## Whole-cell proteome of Nannochloropsis gaditana from turbidostat photobioreactors, pooled across nutrient conditions (rows 1–214 of 3009)

Nannochloropsis gaditana is an oil-producing marine microalga. Here it was grown in flat-plate photobioreactors run as turbidostats, which keep optical density, and so the light inside the culture, roughly constant. Cultures received either complete medium or medium lacking nitrate or phosphate, and cells were harvested after 3 days. The samples were combined in one tandem mass tag run, so this list reflects the mixture of all three conditions rather than any single one.

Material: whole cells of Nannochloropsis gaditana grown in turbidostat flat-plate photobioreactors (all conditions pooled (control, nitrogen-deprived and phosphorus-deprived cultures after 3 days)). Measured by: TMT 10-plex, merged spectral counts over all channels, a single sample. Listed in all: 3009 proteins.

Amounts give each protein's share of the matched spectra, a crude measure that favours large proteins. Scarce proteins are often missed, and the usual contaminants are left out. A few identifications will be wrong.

Ribulose bisphosphate carboxylase large chain (rbcL) [K9ZV74]: 1.2%; Acetyl-CoA carboxylase (NGATSA_3002800) [I2CQP5]: 0.78%; Glyceraldehyde-3-phosphate dehydrogenase (GapC1) [W7T2R0]: 0.6%; Luminal binding protein (HSP) [W7T7N9]: 0.56%; Transketolase (Naga_100001g128) [W7TKJ5]: 0.56%; Photosystem II CP47 reaction center protein (cp47) [K9ZW94]: 0.48%; ATP synthase subunit beta, chloroplastic (atpB) [K9ZXF4]: 0.48%; ATP synthase subunit beta (ATPEF1B) [W7TG91]: 0.45%; ATP synthase subunit alpha, chloroplastic (atpA) [K9ZV71]: 0.44%; Uncharacterized protein (NGA_0462000) [K8Z6N7]: 0.44%; Enolase (Naga_100022g39) [W7TUA2]: 0.42%; Molecular chaperone HtpG (HTPG) [K8YR18]: 0.42%; Light-harvesting protein (VCP1) [W7T4V5]: 0.41%; Heat shock protein 70 (Naga_100102g2) [W7TRP6]: 0.38%; Ribulose bisphosphate carboxlyase small chain (rbcS) [A0A023PJK0]: 0.38%; ATP synthase subunit alpha (atp1) [T1R8A9]: 0.37%.
Chaperone protein DnaK (dnaK) [K9ZV06]: 0.36%; Ferredoxin--NADP reductase (PETH) [K8YXT7]: 0.35%; Elongation factor 2 (EF2) [W7UBY1]: 0.35%; Fructose-bisphosphate aldolase (FBA1) [W7TFC8]: 0.35%; Elongation factor Tu (NGATSA_2022600) [I2CP80]: 0.33%; Phosphoglycerate kinase (Naga_100410g3) [W7TJY6]: 0.31%; Polyketide synthase (Naga_100028g49) [W7U961]: 0.3%; H+-transporting ATPase (NGA_0635410) [K8YQ29]: 0.3%; Oxygen-evolving enhancer protein (psbO) [W7TVN8]: 0.3%; ATP-citrate synthase (Naga_100024g24) [W7U8G3]: 0.28%; Chaperonin Cpn60/TCP-1 (Naga_100171g8) [W7TM88]: 0.27%; Elongation factor G, mitochondrial (PEFG) [W7THY0]: 0.27%; Geranylgeranyl reductase (Naga_100207g6) [W7THD6]: 0.27%; Light harvesting complex protein (LHCP21) [W7UBF0]: 0.26%; Atp-dependent metalloprotease (Naga_100003g173) [W7U360]: 0.25%; Phosphoribosylformylglycinamidine synthase (Naga_100003g69) [W7UC18]: 0.25%.
Clathrin heavy chain (Naga_100007g70) [W7U8K2]: 0.24%; Chaperonin (Naga_100122g10) [W7TFU2]: 0.24%; Transketolase (PDH) [W7TYT3]: 0.24%; Glyceraldehyde-3-phosphate dehydrogenase (Naga_100081g17) [W7T2Q2]: 0.23%; Adenosylhomocysteinase (Naga_100041g31) [W7T232]: 0.23%; Beta-ketoacyl synthase (Naga_100086g24) [W7TX82]: 0.23%; Inosine-5'-monophosphate dehydrogenase (Naga_100003g133) [W7UBV8]: 0.22%; ATP-dependent zinc metalloprotease FtsH (ftsH) [K9ZWX3]: 0.22%; ATPase, AAA-type, core (Naga_100045g24) [W7TK84]: 0.21%; Heat shock protein 90 (HSP1) [W7TLX6]: 0.21%; Heat shock protein 70 (Naga_100001g41) [W7U263]: 0.2%; Chloroplast sedoheptulose--bisphosphatase (SBP) [W7TFY2]: 0.2%; Glutamate-1-semialdehyde aminotransferase/glutamate-1-semialdehyde 21-aminomutase (NGATSA_3004500) [I2CQR0]: 0.2%; S-adenosylmethionine synthase (Naga_100084g4) [W7TSQ4]: 0.2%; Elongation factor 1-alpha (Naga_100019g64) [W7T3J7]: 0.19%; Vacuolar h+ atpase b subunit (Naga_100113g20) [W7TUD0]: 0.19%.
Actin (Naga_102100g1) [W7TGH9]: 0.19%; Vacuolar h+-atpase a subunit (Naga_100003g103) [W7UBF9]: 0.19%; Cytochrome f (petA) [K9ZV90]: 0.18%; Extrinsic protein in photosystem II (NGA_0210100) [W7TJZ9]: 0.18%; Histone h2b (Naga_100005g46) [W7TEP7]: 0.18%; Ribosomal protein L4 domain protein (Naga_100032g40) [W7THF5]: 0.18%; Uncharacterized protein (Naga_100013g33) [W7TWR7]: 0.18%; Serine hydroxymethyltransferase (SHMT2) [W7U077]: 0.18%; D-3-phosphoglycerate dehydrogenase (PDGH) [W7U408]: 0.18%; Photosystem II CP43 reaction center protein (psbC) [T1RI73]: 0.17%; Uncharacterized protein (Naga_100002g42) [W7U7G1]: 0.17%; Carbamoyl-phosphate synthase (CPS) [W7U5E4]: 0.17%; GMP synthase (Glutamine-hydrolysing) (NGATSA_3005800) [I2CQR9]: 0.17%; Pyruvate carboxylase (Naga_100002g147) [W7TNH0]: 0.17%; Pyruvate kinase (Naga_100197g3) [W7TLB7]: 0.17%; Isocitrate dehydrogenase (Naga_100022g53) [W7U1U2]: 0.17%.
L-ascorbate peroxidase (APX) [W7TXH6]: 0.17%; Acetohydroxy acid isomeroreductase, catalytic (Naga_100208g4) [W7TPK9]: 0.17%; Aconitate hydratase, mitochondrial (Naga_100003g67) [W7TSY3]: 0.17%; Phosphoglucomutase (Naga_100065g10) [W7T5H8]: 0.17%; Enolase (Naga_100009g67) [W7TR29]: 0.17%; Dihydrolipoamide dehydrogenase (GCSL) [W7TT47]: 0.17%; Delta-1-pyrroline-5-carboxylate synthetase (Naga_100006g64) [W7U194]: 0.17%; Acyl-dehydrogenase (Naga_100002g172) [W7TNX9]: 0.17%; 14-3-3-like protein (Naga_100026g40) [W7TWA9]: 0.16%; Light-harvesting protein (LHCP28) [W7TZB5]: 0.16%; Elongation factor Ts, mitochondrial (NGATSA_3023400) [I2CRC5]: 0.15%; ADP/ATP translocase (Naga_100005g52) [W7TPN7]: 0.15%; Uncharacterized protein (NGATSA_3003200) [I2CQQ0]: 0.15%; 40S ribosomal protein S3a (Naga_100032g3) [W7TXZ6]: 0.15%; Phosphoglycerate kinase (Naga_100014g18) [W7TRI5]: 0.15%; Plasma membrane ATPase (Naga_100151g5) [W7TG51]: 0.15%.
Rieske (2fe-2s) region protein (Naga_100040g37) [W7TUN8]: 0.15%; Phosphate dikinase (Naga_100043g42) [W7T800]: 0.15%; Glutamine synthetase (Naga_100056g25) [W7U2J3]: 0.15%; Citrate synthase (Naga_100015g11) [W7U4C6]: 0.15%; Small subunit ribosomal protein S3e (RP-S3E) [W7TS51]: 0.15%; Protein disulfide-isomerase (Pdi3) [W7T688]: 0.14%; Long chain acyl-coa synthetase (LACS) [W7TGG5]: 0.14%; Photosystem I reaction center subunit II (psaD) [K9ZXL1]: 0.14%; Light-harvesting protein (LHC26) [W7UAI7]: 0.14%; Dihydrolipoamide acetyltransferase component of pyruvate dehydrogenase complex (Naga_100594g3) [W7TSZ8]: 0.14%; Phosphoenolpyruvate carboxykinase (Naga_100056g12) [W7TU57]: 0.13%; Succinate-CoA ligase subunit beta (Naga_100047g7) [W7TB36]: 0.13%; Ribosomal protein s27a (Naga_100305g7) [W7U9G4]: 0.13%; Photosystem ii 12 kDa extrinsic protein (Naga_100076g3) [W7TEW9]: 0.13%; Plasma membrane ATPase (NGA_0599100) [K8YQB4]: 0.13%; Glutamate synthase (Naga_100005g23) [W7TEE5]: 0.13%.
Phosphoribosylaminoimidazolecarboxamide formyltransferase / IMP cyclohydrolase (PURH) [K8YRA1]: 0.13%; Choline dehydrogenase (Naga_100099g13) [W7TN63]: 0.13%; Photosystem II D2 protein (psbD) [K9ZV27]: 0.13%; Alanine--tRNA ligase (ALARS) [W7TIB5]: 0.13%; Leucyl aminopeptidase (Naga_100065g23) [W7TE43]: 0.13%; Phosphoglycerate mutase (Naga_100069g1) [W7TKJ0]: 0.13%; Uncharacterized protein (NGA_0477710) [K8ZAB7]: 0.13%; 30s ribosomal protein s1 (rps1) [W7TJ69]: 0.12%; 5-methyltetrahydropteroyltriglutamate--homocysteine s-methyltransferase (Naga_100011g54) [W7TPT5]: 0.12%; Cytochrome c-550 (psbV) [K9ZXJ9]: 0.12%; Triosephosphate isomerase (TPI) [W7TSZ2]: 0.12%; Uncharacterized protein (NGA_0386800) [W7T5M2]: 0.12%; Phosphoribulokinase (PRK) [W7TMN7]: 0.12%; Uncharacterized protein (Naga_100008g127) [W7TPK4]: 0.12%; Mpv17-like protein (Naga_100036g4) [W7U673]: 0.12%; Vacuolar transporter chaperone 4 (Naga_100005g139) [W7THB6]: 0.12%.
Glycine dehydrogenase (NGATSA_3003100) [I2CQP8]: 0.12%; Ferredoxin (petF) [K9ZV85]: 0.12%; Peptidyl-prolyl cis-trans isomerase (CYN) [W7TQJ8]: 0.12%; ATPase, F0 complex, subunit B, mitochondrial (Naga_100016g59) [W7TNT0]: 0.12%; Cyclophilin-like peptidyl-prolyl cis-trans isomerase (Naga_100037g14) [W7THS5]: 0.12%; Photosystem II protein D1 (psbA) [K9ZWZ5]: 0.12%; Uncharacterized protein (Naga_100010g45) [W7TUG4]: 0.12%; Histone H3 (Naga_100050g33) [W7UA52]: 0.12%; 3-oxoacyl-(Acyl-carrier-protein) reductase (Naga_100037g12) [W7TF53]: 0.12%; DNA-directed RNA polymerase subunit (LHCP33) [W7TNE9]: 0.11%; 40S ribosomal protein S4 (Naga_100106g2) [W7TUQ1]: 0.11%; Magnesium chelatase ATPase subunit I (chlI) [K9ZV21]: 0.11%; UDP-glucose 6-dehydrogenase (UGD) [W7TEK1]: 0.11%; Myo-inositol 2-dehydrogenase (Naga_100020g47) [W7TD69]: 0.11%; Pentatricopeptide repeat containing protein (Naga_101189g1) [W7TRN0]: 0.11%; Phosphoenolpyruvate carboxylase (PPC) [W7TGA1]: 0.11%.
Eukaryotic initiation factor 4a (Naga_100102g18) [W7TRP0]: 0.11%; Porphobilinogen deaminase (Naga_100003g83) [W7UC09]: 0.11%; Trigger factor (NGA_0441901) [K8Z9T8]: 0.11%; Rubisco expression protein (cbbX) [W7TPW8]: 0.11%; Cysteine synthase (Naga_100079g12) [W7TLT5]: 0.11%; Ribosomal protein L18e/L15P (Naga_100015g48) [W7U4G7]: 0.11%; Protein translocase subunit SecA (SecA) [W7TYL7]: 0.11%; Uncharacterized protein (Naga_100099g23) [W7TVG2]: 0.11%; Uncharacterized protein (Naga_100002g166) [W7U7A4]: 0.11%; Uncharacterized protein (NGA_0438900) [K8YW73]: 0.11%; Sulfate adenylyltransferase (MET3) [W7TEH2]: 0.11%; Glucose-6-phosphate isomerase (Naga_100003g157) [W7TVY6]: 0.11%; Large subunit ribosomal protein L5e (RP-L5E) [W7TS11]: 0.11%; Extrinsic protein in photosystem ii (Naga_100098g14) [W7TXJ7]: 0.11%; Mitochondrial-processing peptidase subunit beta (Naga_100054g10) [W7TFQ1]: 0.11%; Protein disulfide isomerase (Naga_100022g4) [W7TR80]: 0.11%.
N-acetyl-gamma-glutamyl-phosphate/N-acetyl-gamma-aminoadipyl-phosphate reductase (ARGC) [W7TID0]: 0.11%; Homoserine dehydrogenase (HSDH) [W7TUB9]: 0.11%; Ribosomal protein L7A/L8 (Naga_100156g9) [W7TKH1]: 0.11%; Uncharacterized protein (Naga_100123g17) [W7TMF0]: 0.11%; Pyruvate kinase (PYK) [W7TRP2]: 0.1%; 2-oxoglutarate dehydrogenase e1 component (Naga_100117g8) [W7TVJ9]: 0.1%; Oxidoreductase domain protein (NGA_0391400) [K8YRS1]: 0.1%; Argininosuccinate synthetase (ARGG) [W7U626]: 0.1%; Nadh:ubiquinone oxidoreductase complex i intermediate-associated protein 30 (NGA_0212300) [K8YU42]: 0.1%; Small ribosomal subunit protein uS5 (Naga_100062g29) [W7TC55]: 0.1%; Photosystem I P700 chlorophyll a apoprotein A1 (psaA) [K9ZXE3]: 0.1%; F-ATPase gamma subunit (Naga_100008g4) [W7TPQ0]: 0.1%; Light-harvesting protein (LHCP31) [W7TTD7]: 0.1%; Atp-dependent chaperone (Naga_100040g42) [W7TTU9]: 0.1%; 6-phosphogluconate dehydrogenase, decarboxylating (Naga_100009g12) [W7TN92]: 0.1%; Rab family gtpase (Rab1B) [W7TST3]: 0.1%.
Uncharacterized protein (Naga_100377g3) [W7TQ32]: 0.1%; Glycosyl hydrolase family 1 (Naga_100075g15) [W7T3D4]: 0.1%; 60s ribosomal protein l9 (Naga_100072g24) [W7TGP7]: 0.1%; Glycoprotein glucosyltransferase (Naga_100012g54) [W7T4Y1]: 0.1%; 60s ribosomal protein l13a (Naga_100003g126) [W7TSL6]: 0.1%; Heat shock protein 70 (Naga_100003g177) [W7TVZ5]: 0.1%; 40S ribosomal protein S8 (Naga_100016g46) [W7TXP8]: 0.099%; Aminopeptidase puromycin sensitive (Naga_100070g24) [W7T4K9]: 0.099%; Translocated promoter region (Naga_100080g19) [W7U331]: 0.099%; Light-harvesting protein (Naga_100005g99) [W7TY83]: 0.099%; Histone H4 (Naga_100050g29) [W7TR01]: 0.099%; Large subunit ribosomal protein L6e (RP-L6E) [K8YTZ6]: 0.099%; Trifunctional purine biosynthetic protein adenosine-3 (Naga_100001g134) [W7U1U7]: 0.097%; Aminopeptidase N (PEPN) [K8YSL1]: 0.097%; Aminomethyltransferase (GDCT) [W7U1A6]: 0.097%; Ll-diaminopimelate aminotransferase (DAPAT) [W7TK41]: 0.097%.
Glutamate dehydrogenase (GDH1) [W7TAN4]: 0.097%; Lactoylglutathione lyase (NGATSA_3005600) [I2CP56]: 0.097%; Pyruvate decarboxylase (PDC) [K8YS66]: 0.097%; Cytochrome b559 subunit alpha (psbE) [K9ZWI6]: 0.095%; Adenosine kinase (ADK) [K8YSP3]: 0.095%; Guanine nucleotide binding protein (Naga_100059g26) [W7TVV4]: 0.095%; ATP synthase CF1 delta chain (atpD) [A0A023PL12]: 0.095%; Thiamine biosynthesis protein (Naga_100257g4) [W7U450]: 0.095%; Large subunit ribosomal protein L13e (RP-L13E) [K8Z7Z7]: 0.093%; 40s ribosomal protein s18 (Naga_100113g12) [W7TCB7]: 0.093%; Uncharacterized protein (Naga_100016g75) [W7TNM8]: 0.093%; Uncharacterized protein (NGA_0434301) [K8Z6M7]: 0.093%; High density lipoprotein binding protein vigilin (Naga_100039g26) [W7TEY7]: 0.093%; Peptidyl-prolyl cis-trans isomerase (Naga_100571g1) [W7TGK2]: 0.093%; Coatomer subunit alpha (Naga_100014g55) [W7TRK7]: 0.093%; Photosystem I P700 chlorophyll a apoprotein A2 (psaB) [K9ZV65]: 0.093%.
Hypoxia up-regulated 1 (NGATSA_3057400) [I2CNY3]: 0.093%; Uncharacterized protein (NGA_0461700) [K8YUN9]: 0.093%; Isocitrate lyase (Naga_100025g12) [W7TRS4]: 0.093%; Transitional endoplasmic reticulum atpase (Naga_100187g8) [W7TW67]: 0.093%; F-type H+-transporting ATPase oligomycin sensitivity conferral protein (ATPEF1O) [K8YVX1]: 0.093%; Cad protein (Naga_100042g26) [W7U0U1]: 0.093%; Calreticulin (NGATSA_2004500) [I2CP49]: 0.091%; Coatomer subunit beta (Naga_100032g30) [W7TY00]: 0.091%; Cytochrome b6-f complex iron-sulfur subunit (PETC) [W7TXJ0]: 0.091%; Transaldolase (Naga_100017g20) [W7U1X5]: 0.091%; Glutamate synthase (NADPH/NADH) small chain (NGATSA_3003400) [I2CNZ7]: 0.091%; Large subunit ribosomal protein L8e (NGATSA_3041300) [I2CPH3]: 0.091%; Trifunctional enzyme subunit mitochondrial (Naga_100466g3) [W7TLR9]: 0.089%; Malate dehydrogenase (Naga_100855g2) [W7TN59]: 0.089%; Uncharacterized protein (Naga_100244g5) [W7TNV1]: 0.089%; Malate synthase (NGA_0373902) [K8YYV5]: 0.089%.
Chaperonin containing tcp1 theta subunit (Naga_100023g44) [W7TQJ5]: 0.089%; Protein transporter (Naga_100005g65) [W7THC6]: 0.089%; Ribose 5-phosphate isomerase A (RPIA) [K8Z9G7]: 0.089%; Methionine synthase (MTR) [W7TWI4]: 0.089%; Sulfite ferredoxin dependent (Naga_100040g16) [W7TUN3]: 0.089%; Mitochondrion protein (NGA_0434010) [K8ZAZ5]: 0.087%.

The large subunit of Rubisco leads the list, followed by photosynthetic machinery such as photosystem II CP47, chloroplast ATP synthase, a light-harvesting protein and ferredoxin–NADP reductase, alongside glycolytic enzymes and chaperones. Values are each protein's share of all spectra, not absolute amounts. Acetyl-CoA carboxylase and a polyketide synthase rank high, partly because spectrum counting favours very large proteins. Nitrogen-deprived cells have less plastid protein, so the pooled mixture understates chloroplast proteins relative to a fully nourished culture.